**Homo sapiens Chromodomain-helicase-DNA-binding protein 8 (CHD8) (entries 1 to 272 of 544)**

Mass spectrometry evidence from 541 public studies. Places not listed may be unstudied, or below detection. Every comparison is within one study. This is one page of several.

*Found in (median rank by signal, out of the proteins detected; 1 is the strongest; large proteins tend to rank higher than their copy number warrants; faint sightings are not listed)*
D283 Med cells  no. 470 of 9600 (1 study)
RC-K8 cells  no. 500 of 7800 (1 study)
thyroid  no. 290 of 1900 (1 study)
LM2 cells  no. 610 of 7400 (1 study)
OVCAR-8 cells  no. 590 of 6300 (2 studies, 540 to 640)
embryoid bodies  no. 730 of 7200 (1 study)
TEX cells  no. 750 of 6800 (1 study)
OCI-Ly1 cells  no. 860 of 7900 (1 study)
soleus muscle  no. 760 of 5800 (1 study)
JJN-3 cells  no. 1100 of 8400 (1 study)
KBM-7 cells  no. 1100 of 7500 (1 study)
NALM-6 cells  no. 1200 of 8100 (1 study)
NCI-H929 cells  no. 1200 of 8500 (1 study)
1321N1 cells  no. 1400 of 11000 (1 study)
K029A cells  no. 1200 of 6600 (1 study)
BT-20 cells  no. 1300 of 8100 (1 study)
A549 cells (Homo sapiens with Simian adenovirus Y25 with Severe acute respiratory syndrome coronavirus 2)  no. 1200 of 6400 (1 study)
MEL202 R625G-DEG cells  no. 1400 of 7900 (1 study)
head and neck squamous cell carcinoma tumor  no. 1600 of 9200 (1 study)
T-ALL cells  no. 1500 of 7500 (1 study)
GSC456 glioblastoma stem cells  no. 1500 of 7000 (1 study)
TIG-3 cells  no. 1500 of 6700 (1 study)
Flp-In T-REx 293 cells  no. 1800 of 8300 (1 study)
BE(2)-C cells  no. 1700 of 7400 (1 study)
NCI-H1568 cells  no. 1600 of 7200 (1 study)
SEM cells  no. 1800 of 8100 (1 study)
cultured breast cell line  no. 1700 of 6900 (1 study)
iPSC-derived neuronal cells  no. 1800 of 7600 (1 study)
bladder cancer cell lines  no. 1500 of 4900 (1 study)
cholangiocytes  no. 1800 of 7500 (1 study)
trophectoderm-like cells  no. 2000 of 8600 (1 study)
SNU-423 cells  no. 1700 of 6600 (1 study)
Hep3B2.1-7 cells  no. 1700 of 6600 (1 study)
KM12 cells  no. 1600 of 5500 (2 studies, 860 to 2300)
SW1990 cells  no. 1800 of 7000 (1 study)
SCC-25 cells  no. 1200 of 3300 (1 study)
giant cell tumor of bone cells  no. 1900 of 7000 (1 study)
HSC-6 cells  no. 1300 of 3200 (1 study)
HT-1080 cells  no. 2200 of 8500 (2 studies, 1800 to 2500)
Merkel cell carcinoma xenograft tumor (Homo sapiens with Mus musculus)  no. 2500 of 11000 (1 study)
451Lu cells  no. 1500 of 4000 (1 study)
ovarian clear cell carcinoma cells  no. 1900 of 6100 (1 study)
293T cells (Homo sapiens with Severe acute respiratory syndrome coronavirus 2)  no. 2100 of 7600 (1 study)
hESC-derived organoids  no. 2100 of 7200 (1 study)
pluripotent stem cells  no. 1900 of 5600 (1 study)
KM12L4a cells  no. 1900 of 5600 (1 study)
293T cells  no. 2200 of 7600 (1 study)
prostate cancer cells  no. 1900 of 5800 (2 studies, 1000 to 2800)
embryonic stem cells  no. 2100 of 7200 (5 studies, 960 to 3600)
lymphoma cell lines  no. 2400 of 9100 (1 study)
Huh7 cells (Homo sapiens with MERS coronavirus)  no. 2100 of 6900 (1 study)
osteosarcoma cells  no. 2100 of 7100 (1 study)
MAST109 cells  no. 2400 of 8700 (1 study)
HaCaT cells  no. 2300 of 8400 (3 studies, 2200 to 3300)
A549-hACE2 cells  no. 2100 of 6700 (1 study)
BT-549 cells  no. 2200 of 7200 (2 studies, 1900 to 2500)
fibroblasts (Homo sapiens with Human betaherpesvirus 5)  no. 2100 of 6900 (1 study)
MD55A3 cells  no. 2300 of 7700 (1 study)
foreskin fibroblasts  no. 2200 of 7200 (1 study)
WaGa cells (Homo sapiens with Merkel cell polyomavirus)  no. 1700 of 4200 (1 study)
SU.86.86 cells  no. 2300 of 7900 (1 study)
A549-hACE2 cells (Homo sapiens with Severe acute respiratory syndrome coronavirus 2)  no. 2200 of 6700 (1 study)
LS180 cells  no. 2800 of 11000 (1 study)
HLE-B3 cells  no. 1800 of 4600 (1 study)
MOLT-4 cells  no. 2000 of 5600 (2 studies, 1500 to 2500)
SK-MEL-28 cells  no. 2800 of 11000 (1 study)
iPSC-derived neural cells  no. 2500 of 8300 (1 study)
cancer cell lines  no. 2300 of 6900 (2 studies, 1200 to 3300)
HAP1 cells  no. 2300 of 7100 (9 studies, middle half 1400 to 3800)
SNU-C5 cells (Homo sapiens with Escherichia coli)  no. 2700 of 9100 (1 study)
Huh7 cells (Homo sapiens with Severe acute respiratory syndrome coronavirus 2)  no. 2400 of 7600 (1 study)
Mast97 cells  no. 2600 of 8700 (1 study)
granulosa cells  no. 1900 of 4600 (1 study)
Ishikawa cells  no. 2300 of 6800 (1 study)
T24 cells  no. 2500 of 7700 (2 studies, 2200 to 2900)
SNU-C5 cells  no. 2600 of 8000 (1 study)
HaCaT cells (Homo sapiens with Human alphaherpesvirus 1)  no. 2200 of 5800 (1 study)
MCF-7 cells  no. 2500 of 7000 (14 studies, middle half 1900 to 3500)
CHP-212 cells  no. 1300 of 1900 (1 study)
iPSC-derived microglia  no. 2400 of 6700 (2 studies, 2200 to 2600)
A673 cells  no. 2300 of 5900 (2 studies, 1800 to 2800)
naive pluripotent stem cells  no. 2000 of 4300 (1 study)
lentoid bodies  no. 2800 of 8700 (1 study)
renal proximal tubular epithelial cells (Homo sapiens with BK polyomavirus)  no. 2600 of 7500 (1 study)
KCNR cells  no. 2800 of 8700 (1 study)
induced pluripotent stem cells  no. 2600 of 7700 (14 studies, middle half 1800 to 3700)
NBL-S cells  no. 1900 of 3900 (1 study)
cervical squamous cell carcinoma cells  no. 2400 of 6300 (1 study)
urothelial cells (Homo sapiens with BK polyomavirus)  no. 2700 of 7500 (1 study)
SH-SY5Y cells  no. 2700 of 7500 (11 studies, middle half 1900 to 3200)
AsPC-1 cells  no. 2500 of 6700 (1 study)
urothelial cells  no. 2700 of 7500 (1 study)
KYSE-270 cells  no. 2800 of 8300 (1 study)
bone marrow mesenchymal stem cells  no. 2600 of 7100 (1 study)
COR-L24 cells  no. 2900 of 8500 (1 study)
Caco-2 cells  no. 2700 of 7100 (2 studies, 2000 to 3300)
renal proximal tubular epithelial cells  no. 2700 of 7500 (1 study)
MIA PaCa-2 cells  no. 2600 of 6500 (4 studies, 1200 to 3400)
Huh7 cells  no. 2700 of 7500 (8 studies, middle half 2100 to 3700)
ARPE-19 cells  no. 2900 of 8300 (1 study)
iPSC-derived retinal pigment epithelium  no. 2800 of 7600 (1 study)
T2 cells  no. 2200 of 4700 (1 study)
iPS cells  no. 2700 of 7100 (2 studies, 2400 to 3000)
Huh7 cells (Homo sapiens with SARS coronavirus)  no. 2600 of 6500 (1 study)
neural stem cells  no. 3000 of 8400 (2 studies, 2800 to 3100)
VL-17A cells  no. 2500 of 6100 (1 study)
LX-2 cells  no. 2800 of 7300 (2 studies, 2700 to 2900)
iPSC-derived cardiomyocytes  no. 3000 of 8600 (2 studies, 2100 to 4000)
NB1 cells  no. 3000 of 8300 (2 studies, 2800 to 3200)
induced neurons  no. 2900 of 7600 (3 studies, 1700 to 3300)
HCCLM3 cells  no. 2500 of 5800 (1 study)
osteoblasts  no. 2800 of 7100 (1 study)
Jurkat cells  no. 2800 of 7100 (10 studies, middle half 2400 to 3300)
HMC3 cells  no. 3000 of 8100 (2 studies, 1600 to 4400)
NCI-H2030 cells  no. 2500 of 5600 (2 studies, 1700 to 3300)
Calu-3 cells (Homo sapiens with Severe acute respiratory syndrome coronavirus 2)  no. 2900 of 7400 (2 studies, 2200 to 3500)
A2780 cells  no. 2900 of 7300 (3 studies, 2700 to 3000)
fibroblasts (Homo sapiens with Murine respirovirus)  no. 2900 of 7300 (1 study)
T-REx-293 cells  no. 2800 of 7100 (2 studies, 1600 to 4000)
JSQ-3 cells  no. 1900 of 3300 (1 study)
HEK293T cells  no. 2600 of 6000 (30 studies, middle half 1500 to 3000)
SK-N-BE(2) cells (Homo sapiens with Human alphaherpesvirus 3)  no. 2500 of 5600 (1 study)
HepG2 cells  no. 3000 of 7700 (13 studies, middle half 2700 to 3300)
N/TERT-1 keratinocytes  no. 2800 of 6900 (1 study)
hCMEC/D3 cells  no. 2500 of 5500 (2 studies, 260 to 4800)
MDA-MB-231 cells  no. 2700 of 6400 (11 studies, middle half 2200 to 3900)
Ramos cells  no. 2800 of 6600 (3 studies, 880 to 2900)
U-937 cells  no. 2800 of 6500 (2 studies, 2000 to 3500)
colorectal tumor  no. 3100 of 8000 (2 studies, 2800 to 3400)
stem cell-derived cerebral organoids  no. 2500 of 5600 (1 study)
diffuse intrinsic pontine glioma cells  no. 1700 of 2600 (1 study)
kidney tubular epithelial cells  no. 3300 of 9200 (1 study)
glioma stem cells  no. 2900 of 7000 (3 studies, 2100 to 3300)
NLF cells  no. 2100 of 3600 (1 study)
1BR3-hTERT cells  no. 3000 of 7400 (1 study)
A549 cells (Homo sapiens with Influenza A virus)  no. 3200 of 8600 (3 studies, 1600 to 4600)
cultured cancer cells  no. 3200 of 8300 (1 study)
CD34+ hematopoietic stem/progenitor cells  no. 2900 of 7000 (1 study)
HPAC cells  no. 2800 of 6100 (1 study)
mammary epithelial and breast cancer cell lines  no. 2300 of 4300 (1 study)
neuroblastoma cells  no. 2200 of 3800 (1 study)
HFFF2 cells (Homo sapiens with Human betaherpesvirus 5)  no. 2900 of 6800 (1 study)
SUM159PT cells  no. 2800 of 6000 (4 studies, 1500 to 3200)
breast  no. 2700 of 5900 (1 study)
Ewing sarcoma xenograft tumors (Homo sapiens with Mus musculus)  no. 2700 of 5600 (1 study)
C-28/I2 cells  no. 2200 of 3800 (1 study)
BT-474 cells  no. 2800 of 6100 (3 studies, 2200 to 3400)
SW620 cells  no. 2900 of 6800 (3 studies, 2700 to 3800)
SaOS-2 cells  no. 3000 of 7000 (1 study)
PeTa cells  no. 2200 of 3700 (1 study)
ChiPS4 cells  no. 2200 of 3900 (1 study)
HEK293 Flp-In cells  no. 3300 of 8400 (1 study)
PC-3 cells  no. 3100 of 7500 (5 studies, 2200 to 4700)
SCaBER cells  no. 2700 of 5400 (1 study)
tumor  no. 2900 of 6200 (1 study)
A549 cells  no. 3100 of 7100 (16 studies, middle half 2700 to 3400)
TT cells  no. 3300 of 8100 (1 study)
MDA-MB-231-LM2 cells  no. 2700 of 5600 (1 study)
Huh1 cells  no. 2800 of 5900 (2 studies, 1700 to 3900)
iPSC-derived midbrain progenitor cells  no. 3000 of 6700 (1 study)
CD34+ bone marrow cells  no. 2400 of 4100 (1 study)
THP-1 cells  no. 2900 of 6100 (9 studies, middle half 2500 to 3100)
mesenchymal stem cells  no. 3100 of 6900 (2 studies, 2200 to 4000)
LNCaP AI cells  no. 3100 of 6700 (1 study)
AML blasts  no. 2700 of 5000 (1 study)
SK-BR-3 cells  no. 2800 of 5700 (2 studies, 2700 to 2900)
PNT1A cells  no. 2700 of 5300 (1 study)
neural progenitor cells  no. 3300 of 7500 (2 studies, 3200 to 3300)
iPSC-derived cardiac cells  no. 3100 of 6800 (1 study)
HEK293 cells  no. 3200 of 7100 (32 studies, middle half 1800 to 3800)
medulloblastoma  no. 3300 of 7700 (2 studies, 2500 to 4200)
heart left ventricle  no. 2800 of 5300 (2 studies, 250 to 5300)
Panc 10.05 cells  no. 2800 of 5500 (1 study)
MCF10A cells  no. 3200 of 7200 (5 studies, 2900 to 4200)
MM6 cells  no. 2900 of 5900 (1 study)
K562 cells  no. 3200 of 7100 (13 studies, middle half 2300 to 4300)
SET-2 cells  no. 2900 of 5900 (1 study)
NCI-H660 cells  no. 3700 of 9500 (1 study)
RKO cells  no. 3100 of 6500 (4 studies, 1600 to 4100)
Calu-3 cells  no. 3300 of 7400 (1 study)
iPSC-derived astrocytes (Homo sapiens with JC polyomavirus)  no. 3400 of 7600 (1 study)
OVCAR-3 cells  no. 3600 of 8700 (2 studies)
LS1034 cells  no. 3400 of 7900 (1 study)
JeKo-1 cells  no. 2900 of 5500 (1 study)
SK-N-BE(2) cells  no. 3100 of 6600 (2 studies, 2700 to 3600)
gastric cancer cell lines  no. 3400 of 7500 (1 study)
KG-1a cells  no. 3000 of 6000 (1 study)
UM-UC-3 cells  no. 2800 of 5200 (1 study)
PLB-985 cells  no. 3000 of 5900 (1 study)
OECM-1 cells  no. 3200 of 6700 (1 study)
esophagus  no. 3100 of 6000 (1 study)
UT-7 cells  no. 3000 of 5900 (1 study)
HEL92.1.7 cells  no. 3000 of 5800 (1 study)
T cells  no. 2600 of 4400 (1 study)
AGS cells  no. 2900 of 5300 (3 studies, 2800 to 3400)
SW480 cells  no. 3300 of 6900 (5 studies, 2600 to 3700)
iPSC-derived neurons  no. 3300 of 6900 (5 studies, 2700 to 4400)
A549-ACE2 cells  no. 2900 of 5100 (3 studies, 2800 to 3100)
THP-1 macrophages (Homo sapiens with Vaccinia virus)  no. 3400 of 7200 (1 study)
22Rv1 cells  no. 3300 of 6700 (3 studies, 2300 to 4000)
MCF7 and T47D cells  no. 3500 of 7400 (1 study)
T47D cells  no. 3200 of 6200 (2 studies, 2900 to 3500)
HEL cells  no. 3000 of 5500 (1 study)
OCI-AML2 cells  no. 2900 of 5200 (2 studies, 2800 to 3100)
A431 cells  no. 3600 of 8000 (2 studies, 2500 to 4700)
RS4;11 cells  no. 3100 of 5800 (1 study)
KM12C cells  no. 3400 of 6800 (1 study)
A375 cells  no. 3300 of 6500 (8 studies, middle half 3100 to 3500)
SK-MEL-147 cells  no. 3700 of 8000 (1 study)
MDA-MB-468 cells  no. 3400 of 6700 (3 studies, 2700 to 3400)
NB4 cells  no. 3200 of 6000 (1 study)
VCaP cells  no. 3500 of 7100 (1 study)
fibroblasts  no. 3500 of 7300 (3 studies, 2900 to 4500)
HUVEC-CS cells  no. 3200 of 5900 (1 study)
SCC13 cells  no. 2700 of 4400 (1 study)
A1847 cells  no. 2700 of 4400 (1 study)
DLD-1 cells  no. 3900 of 8900 (3 studies, 3100 to 4400)
ML-2 cells  no. 3200 of 5800 (1 study)
KG-1 cells  no. 3200 of 6000 (1 study)
EOL-1 cells  no. 3200 of 5900 (1 study)
NCI-H1975 cells  no. 3700 of 7900 (1 study)
MOLM-13 cells  no. 3200 of 5800 (3 studies, 2500 to 3500)
MV4-11 cells  no. 3400 of 6700 (4 studies, 3000 to 4700)
KM12SM cells  no. 3400 of 6700 (1 study)
fibroblasts (Homo sapiens with human cytomegalovirus)  no. 3400 of 6600 (1 study)
THP-1 macrophages  no. 3400 of 6300 (2 studies, 3100 to 3600)
U2OS cells  no. 3700 of 7500 (8 studies, middle half 2900 to 3800)
HFFF-TERT fibroblasts (Homo sapiens with Human betaherpesvirus 5)  no. 3500 of 7000 (2 studies, 3400 to 3700)
EA.hy926 cells  no. 3800 of 7900 (2 studies, 3600 to 4000)
Mono-Mac-6 cells  no. 3300 of 6000 (1 study)
CHME3 cells  no. 2600 of 3800 (1 study)
THP-1 cells (Homo sapiens with Semliki Forest virus)  no. 3000 of 4900 (1 study)
HL-60 cells  no. 3200 of 5700 (3 studies, 1600 to 3500)
LNCaP cells  no. 3500 of 6600 (3 studies, 3100 to 4100)
Ewing sarcoma cells  no. 3600 of 7300 (1 study)
HT-29 cells  no. 3900 of 8300 (4 studies, 1800 to 5000)
hTERT RPE-1 cells  no. 3800 of 7800 (2 studies, 3600 to 4000)
MM.1S cells  no. 3600 of 7100 (2 studies, 3600 to 3700)
ovarian tumor  no. 3900 of 8100 (2 studies, 3800 to 4000)
keratinocytes  no. 2800 of 4200 (1 study)
mammary xenograft tumor (Homo sapiens with Mus musculus)  no. 3900 of 8100 (1 study)
OCI-AML3 cells  no. 3400 of 6000 (1 study)
SIG-M5 cells  no. 3300 of 5800 (1 study)
Kasumi-1 cells  no. 3400 of 5900 (1 study)
cortical organoids  no. 3200 of 5400 (2 studies, 2900 to 3600)
OCI-AML5 cells  no. 3400 of 5900 (1 study)
HCT116 cells  no. 3600 of 6700 (14 studies, middle half 2900 to 4200)
WM239A cells  no. 3700 of 7200 (1 study)
A549 cells (Homo sapiens with Human adenovirus C serotype 5)  no. 3300 of 5600 (1 study)
A549 cells (Homo sapiens with Influenza B virus)  no. 3200 of 5300 (1 study)
CD8+ CAR-T cells  no. 3600 of 6400 (1 study)
liver  no. 3600 of 6300 (2 studies, 2700 to 4400)
HFFF2 cells  no. 3700 of 6700 (1 study)
PL-21 cells  no. 3400 of 5700 (1 study)
A549-ACE2 cells (Homo sapiens with Severe acute respiratory syndrome coronavirus 2)  no. 3200 of 5200 (3 studies, 2900 to 3500)
breast tumor  no. 3100 of 4600 (1 study)
SD-1 cells  no. 3400 of 5700 (1 study)
OV81.2 cells  no. 3800 of 7200 (1 study)
ME-1 cells  no. 3400 of 5800 (1 study)
SW1463 cells  no. 4200 of 8600 (1 study)
A549-ACE2 cells (Homo sapiens with Severe acute respiratory syndrome-related coronavirus)  no. 3100 of 4800 (1 study)
H9 embryonic stem cells  no. 3100 of 4600 (1 study)
peripheral blood mononuclear cells  no. 3600 of 6100 (2 studies, 3300 to 3800)
SKOV3-IP1 cells  no. 3700 of 6300 (1 study)
OE33 cells  no. 3400 of 5500 (1 study)
Caco-2 cells (Homo sapiens with Severe acute respiratory syndrome coronavirus 2)  no. 3300 of 5200 (3 studies, 2000 to 3500)
GAMG cells  no. 3900 of 7000 (2 studies, 3800 to 3900)
AC16 cells  no. 3700 of 6500 (2 studies, 3000 to 4400)
tumor pericytes  no. 3500 of 5600 (1 study)
skin tumor  no. 3700 of 6500 (1 study)
DAOY cells  no. 3900 of 7000 (1 study)
HCT-15 cells  no. 3600 of 5900 (2 studies)